## murB (UDP-N-acetylenolpyruvoylglucosamine reductase), Clostridioides difficile

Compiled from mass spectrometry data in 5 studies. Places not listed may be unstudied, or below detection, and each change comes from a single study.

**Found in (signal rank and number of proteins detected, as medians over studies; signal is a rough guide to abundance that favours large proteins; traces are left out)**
spores — rank 320 of 1100 (1 study)
cultured cells — rank 460 of 1600 (3 studies, 340 to 610)
cultured cells (Clostridioides difficile with Agathobacter rectalis) — rank 630 of 1700 (1 study)

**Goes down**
spores of Clostridioides difficile 630 vs vegetative cells of Clostridioides difficile 630 grown in culture | spores vs vegetative cells | 3.9x (n=3)